Title: SLC25A19 – Mitochondrial thiamine pyrophosphate carrier, Homo sapiens (entries 1 to 180 of 361)

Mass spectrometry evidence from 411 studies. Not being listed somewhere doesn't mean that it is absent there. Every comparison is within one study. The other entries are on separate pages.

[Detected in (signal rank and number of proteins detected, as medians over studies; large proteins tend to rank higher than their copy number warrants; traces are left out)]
JJN-3 cells — rank 1100 of 8400 (1 study)
SK-BR-3 cells — rank 990 of 5600 (1 study)
sperm — rank 710 of 2600 (9 studies, middle half 680 to 760)
NUGC-4 cells — rank 700 of 2300 (1 study)
microglia — rank 1300 of 7200 (1 study)
Merkel cell carcinoma xenograft tumor (Homo sapiens with Mus musculus) — rank 1700 of 11000 (1 study)
NCI-H660 cells — rank 1700 of 9500 (1 study)
testis — rank 1400 of 5700 (1 study)
parietal cortex — rank 1100 of 3700 (1 study)
A673 cells — rank 1500 of 6300 (1 study)
MEG-01 cells — rank 1700 of 7300 (2 studies, 1400 to 1900)
T-REx-293 cells — rank 1900 of 8900 (1 study)
PEO1 cells — rank 1600 of 6300 (1 study)
HMy2.C1R cells — rank 1800 of 7700 (1 study)
THP-1 macrophages (Homo sapiens with Vaccinia virus) — rank 1800 of 7200 (1 study)
A375R cells — rank 1600 of 5600 (1 study)
occipital cortex — rank 1400 of 3800 (1 study)
RC-K8 cells — rank 2000 of 7800 (1 study)
MKN45 cells — rank 1100 of 2400 (1 study)
pleura — rank 1800 of 5500 (1 study)
iPSC-derived macrophages — rank 1600 of 4500 (4 studies, 1200 to 1700)
NCI-H929 cells — rank 2200 of 8500 (1 study)
KCNR cells — rank 2300 of 8700 (1 study)
Kasumi-1 cells — rank 2000 of 5900 (1 study)
MV4-11 cells — rank 2200 of 6700 (5 studies, 1500 to 2500)
OCI-AML3 cells — rank 1700 of 4300 (3 studies, 1100 to 2400)
PSN1 cells — rank 2500 of 8900 (1 study)
ME-1 cells — rank 2000 of 5800 (1 study)
Ramos cells — rank 2200 of 6600 (3 studies, 1800 to 3800)
KM12 cells — rank 2000 of 5500 (2 studies, 1500 to 2500)
CD4+ T cells — rank 2400 of 7700 (2 studies, 1700 to 3100)
low-grade serous ovarian cancer cells — rank 1600 of 3400 (1 study)
MAST109 cells — rank 2600 of 8700 (1 study)
THP-1 cells (Homo sapiens with Semliki Forest virus) — rank 2000 of 4900 (1 study)
OV231 cells — rank 2400 of 7200 (1 study)
U1 cells (Homo sapiens with Human immunodeficiency virus 1) — rank 2300 of 6400 (1 study)
pancreatic tumor — rank 2500 of 7600 (1 study)
osteosarcoma cells — rank 2400 of 7100 (1 study)
semen — rank 1200 of 1800 (1 study)
THP-1 cells — rank 2300 of 6000 (9 studies, middle half 2200 to 2500)
Ishikawa cells — rank 2400 of 6800 (1 study)
SNU-C5 cells (Homo sapiens with Escherichia coli) — rank 2900 of 9100 (1 study)
Mono-Mac-6 cells — rank 2300 of 6000 (1 study)
chronic lymphocytic leukemia cells — rank 1900 of 4000 (2 studies, 1800 to 2100)
OCI-AML5 cells — rank 2400 of 5900 (1 study)
SIG-M5 cells — rank 2400 of 5800 (1 study)
adrenal gland — rank 2500 of 6300 (1 study)
DAOY cells — rank 2600 of 7000 (1 study)
K029A cells — rank 2600 of 6600 (1 study)
Mast97 cells — rank 2900 of 8700 (1 study)
cervical squamous cell carcinoma cells — rank 2500 of 6300 (1 study)
MKL-1 cells (Homo sapiens with Merkel cell polyomavirus) — rank 2000 of 3900 (1 study)
SW1463 cells — rank 2900 of 8600 (1 study)
bone marrow plasma cells — rank 2200 of 4900 (2 studies, 1300 to 3200)
SNU-C5 cells — rank 2900 of 8000 (1 study)
white matter — rank 2700 of 6900 (1 study)
bronchoalveolar lavage fluid — rank 2200 of 4600 (1 study)
MM6 cells — rank 2500 of 5900 (1 study)
H1299 cells — rank 2900 of 7500 (2 studies, 2800 to 2900)
iPSC-derived microglia — rank 2700 of 6500 (3 studies, 900 to 3400)
MDA-MB-231-LM2 cells — rank 2500 of 5600 (1 study)
valve interstitial cells — rank 2900 of 7600 (1 study)
MOLM-13 cells — rank 2900 of 7600 (2 studies, 2800 to 3100)
HaCaT cells (Homo sapiens with Human alphaherpesvirus 1) — rank 2600 of 5800 (1 study)
THP-1 macrophages — rank 2500 of 5500 (5 studies, 1800 to 3300)
HL-60 cells — rank 2600 of 5800 (2 studies, 2300 to 2900)
U-937 cells — rank 2700 of 6100 (4 studies, 2400 to 3900)
2-cell embryo — rank 2700 of 6100 (1 study)
PLB-985 cells — rank 2600 of 5900 (1 study)
OCI-Ly1 cells — rank 3100 of 7900 (1 study)
JeKo-1 cells — rank 2600 of 5500 (1 study)
HEK293 Flp-In cells — rank 3200 of 8400 (1 study)
leukemic stem/progenitor cells — rank 3100 of 7800 (1 study)
mobilized peripheral blood CD34+ cells — rank 3200 of 8300 (1 study)
PL-21 cells — rank 2700 of 5700 (1 study)
SUM159PT cells — rank 2600 of 5600 (3 studies, 2400 to 3100)
prostate cancer cells — rank 3200 of 8400 (2 studies, 3200 to 3300)
NB4 cells — rank 2700 of 6000 (1 study)
monocyte-derived macrophages — rank 2700 of 5700 (5 studies, 1500 to 2900)
PC-3 and PC-3M cells — rank 1800 of 2600 (1 study)
KG-1 cells — rank 2800 of 6000 (1 study)
SW620 cells — rank 3000 of 6800 (3 studies, 2200 to 3700)
LNCaP cells — rank 2900 of 6300 (5 studies, 2100 to 3500)
Huh7 cells (Homo sapiens with MERS coronavirus) — rank 3000 of 6900 (1 study)
CD4+ CAR-T cells — rank 2600 of 5100 (1 study)
HepAD38 cells — rank 2400 of 4400 (1 study)
KYSE-270 cells — rank 3300 of 8300 (1 study)
gastric cancer cell lines — rank 3200 of 7500 (1 study)
MIA PaCa-2 cells — rank 3100 of 6900 (4 studies, 2700 to 4000)
imBMEP-A cells — rank 2200 of 3500 (1 study)
bone marrow mesenchymal stem cells — rank 3100 of 7100 (1 study)
liver — rank 3100 of 7000 (3 studies, 3000 to 4700)
macrophages — rank 2300 of 3900 (1 study)
PC-3 cells — rank 3100 of 6900 (7 studies, 2200 to 4200)
KM12SM cells — rank 3100 of 6700 (1 study)
EOL-1 cells — rank 2900 of 5900 (1 study)
A375 cells — rank 3400 of 8000 (5 studies, 1700 to 4500)
giant cell tumor of bone cells — rank 3200 of 7000 (1 study)
ML-2 cells — rank 2900 of 5800 (1 study)
TEX cells — rank 3200 of 6800 (1 study)
germinal vesicle oocytes — rank 3000 of 6000 (1 study)
OCI-AML2 cells — rank 2800 of 5200 (2 studies)
prefrontal cortex — rank 3600 of 8500 (1 study)
occipital artery — rank 2500 of 4200 (1 study)
D283 Med cells — rank 3800 of 9600 (1 study)
nasal epithelium ALI culture (Homo sapiens with Severe acute respiratory syndrome coronavirus 2) — rank 2600 of 4300 (1 study)
acute myeloid leukemia cells — rank 2600 of 4300 (1 study)
KM12C cells — rank 3200 of 6800 (1 study)
WaGa cells (Homo sapiens with Merkel cell polyomavirus) — rank 2500 of 4000 (1 study)
HEK293T cells — rank 3300 of 7300 (15 studies, middle half 3000 to 4200)
HEL92.1.7 cells — rank 3000 of 5800 (1 study)
K562 cells — rank 3300 of 7100 (11 studies, middle half 3000 to 3700)
BT-20 cells — rank 3500 of 8100 (1 study)
SKM-1 cells — rank 3100 of 6000 (1 study)
bile duct — rank 2700 of 4600 (1 study)
AML cells — rank 3100 of 6000 (3 studies, 2900 to 3400)
MDA-MB-468 cells — rank 3100 of 6200 (4 studies, 1600 to 5000)
osteoblasts — rank 3400 of 7100 (1 study)
SK-MEL-2 cells — rank 3200 of 6600 (1 study)
MEL202 R625G-DEG cells — rank 3600 of 7900 (1 study)
cultured breast cell line — rank 3400 of 6900 (1 study)
KG-1a cells — rank 3100 of 6000 (1 study)
nasal epithelium ALI culture — rank 2700 of 4300 (1 study)
HAP1 cells — rank 3500 of 7200 (6 studies, 2500 to 4600)
SD-1 cells — rank 3100 of 5700 (1 study)
diffuse intrinsic pontine glioma cells — rank 2500 of 3800 (1 study)
SW480 cells — rank 3500 of 7400 (6 studies, 2600 to 4300)
pancreatic cancer cells — rank 2600 of 4000 (1 study)
peripheral blood leukemia cells — rank 3100 of 5700 (2 studies, 2900 to 3300)
AMO-1 cells — rank 3000 of 5300 (1 study)
293T cells — rank 3600 of 7600 (1 study)
SET-2 cells — rank 3200 of 5900 (1 study)
293T cells (Homo sapiens with Severe acute respiratory syndrome coronavirus 2) — rank 3600 of 7600 (1 study)
heart left ventricle — rank 3500 of 6800 (2 studies, 2800 to 4200)
temporal artery — rank 2700 of 4200 (1 study)
colorectal tumor — rank 3800 of 8000 (2 studies, 1800 to 5800)
fibroblasts — rank 3700 of 7600 (1 study)
iPSC-derived astrocytes — rank 3100 of 5200 (1 study)
OVCAR-3 cells — rank 4000 of 8700 (2 studies, 3500 to 4400)
BT-474 cells — rank 3800 of 7700 (2 studies, 2200 to 5300)
LS180 cells — rank 4400 of 11000 (1 study)
CD8+ CAR-T cells — rank 3400 of 6400 (1 study)
NALM-6 cells — rank 3900 of 8100 (1 study)
mature monocyte-derived dendritic cells — rank 2600 of 3800 (1 study)
22Rv1 cells — rank 3400 of 6300 (4 studies, 3000 to 4100)
T47D cells — rank 3300 of 5900 (3 studies, 1500 to 3600)
1321N1 cells — rank 4500 of 11000 (1 study)
UT-7 cells — rank 3300 of 5900 (1 study)
DU145 cells — rank 3300 of 6000 (1 study)
HCT116 cells — rank 3500 of 6700 (15 studies, middle half 3300 to 4400)
T-ALL cells — rank 3700 of 7500 (1 study)
synovial membrane — rank 3600 of 7000 (1 study)
NCI-H2030 cells — rank 3400 of 6200 (1 study)
SEM cells — rank 3900 of 8100 (1 study)
MM.1S cells — rank 3300 of 5600 (6 studies, 2700 to 4200)
MOLT-4 cells — rank 3300 of 5600 (2 studies, 3100 to 3400)
HepG2 cells — rank 3800 of 7700 (13 studies, middle half 2800 to 4200)
dermal microvascular endothelial cells — rank 3600 of 6700 (2 studies, 3500 to 3700)
HUVEC — rank 4000 of 8500 (3 studies, 3100 to 5800)
VL-17A cells — rank 3400 of 6100 (1 study)
HT-29 cells — rank 3800 of 7500 (5 studies, 2000 to 4300)
HEK293 cells — rank 3700 of 7100 (27 studies, middle half 2900 to 4100)
H460 cells — rank 3600 of 6500 (1 study)
H441 cells — rank 3900 of 7700 (2 studies, 3500 to 4300)
SH-SY5Y cells — rank 4300 of 9400 (5 studies, 2800 to 5400)
Calu-3 cells (Homo sapiens with Severe acute respiratory syndrome coronavirus 2) — rank 3900 of 7400 (2 studies, 2900 to 4900)
MCF10A cells — rank 3800 of 7200 (5 studies, 2000 to 4700)
temporal cortex — rank 3300 of 5300 (1 study)
patient-derived tumoroids — rank 3700 of 6600 (1 study)
Hep3B2.1-7 cells — rank 3700 of 6600 (1 study)
BLM cells — rank 4000 of 7700 (1 study)
OVSAHO cells — rank 3200 of 5000 (1 study)
MCF-7 cells — rank 3900 of 7400 (11 studies, middle half 3700 to 4600)
UM-UC-3 cells — rank 3300 of 5200 (1 study)
OVCAR-8 cells — rank 3700 of 6300 (2 studies, 3500 to 3800)
A549-hACE2 cells — rank 3800 of 6700 (1 study)
placenta barrier model — rank 3900 of 7200 (1 study)
HaCaT cells — rank 4300 of 8400 (3 studies, 2600 to 5200)
exocrine pancreas — rank 3800 of 6700 (1 study)
RKO cells — rank 3800 of 6500 (4 studies, 3300 to 4300)